Prrt1 – Proline-rich transmembrane protein 1 in Rattus norvegicus

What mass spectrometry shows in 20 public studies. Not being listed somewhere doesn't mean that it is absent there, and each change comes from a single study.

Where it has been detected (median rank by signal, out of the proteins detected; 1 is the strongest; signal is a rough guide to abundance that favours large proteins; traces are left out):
* cerebellum molecular layer	rank 1400 of 5100 (1 study)
* cerebral cortex	rank 1500 of 3900 (1 study)
* cerebellar white matter	rank 1900 of 4900 (1 study)
* hippocampus	rank 1900 of 4600 (8 studies, middle half 1300 to 2200)
* brain	rank 1800 of 3600 (4 studies, 1600 to 3600)
* medial prefrontal cortex	rank 2100 of 4500 (1 study)
* spinal cord	rank 2200 of 3900 (2 studies, 1800 to 2700)
* medial amygdala	rank 2400 of 4500 (1 study)
* nucleus accumbens	rank 2900 of 5900 (2 studies, 2000 to 3700)
* lateral septum	rank 2600 of 3800 (1 study)
* INS-1E cells	rank 6300 of 10000 (1 study)

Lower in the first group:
* NHE6 knockout vs wild type [hippocampus of 8.5-month-old male rats]: 1.5-fold (n=7)